**mae2 NAD-dependent malic enzyme, Schizosaccharomyces pombe [P40375]**

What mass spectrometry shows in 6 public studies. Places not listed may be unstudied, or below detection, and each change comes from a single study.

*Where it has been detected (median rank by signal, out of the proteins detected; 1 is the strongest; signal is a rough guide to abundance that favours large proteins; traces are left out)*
cultured cells; #46 of 1800 (4 studies, 13 to 94)

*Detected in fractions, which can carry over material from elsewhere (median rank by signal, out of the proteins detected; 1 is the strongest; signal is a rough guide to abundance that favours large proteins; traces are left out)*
cultured cells, culture medium; #20 of 2800 (1 study)

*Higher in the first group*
Schizosaccharomyces pombe whole-cell lysates | phosphate-free medium for 4 h vs before starvation | 1.5-fold
Schizosaccharomyces pombe whole-cell lysates | phosphate-free medium for 8 h vs before starvation | 2.2-fold
Schizosaccharomyces pombe whole-cell lysates | phosphate-free medium for 12 h vs before starvation | 2.2-fold
Schizosaccharomyces pombe whole-cell lysates | phosphate-free medium for 24 h vs before starvation | 2.2-fold

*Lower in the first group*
fission yeast p41-nmt1:slp1 cells grown in EMM | thiamine (6 h, slp1 repression) vs 0 h | 1.9-fold (n=4)
culture medium of Schizosaccharomyces pombe cells grown in defined synthetic medium for 12 h | phosphate starvation for 12 h vs phosphate-replete medium | 5.7-fold (n=3)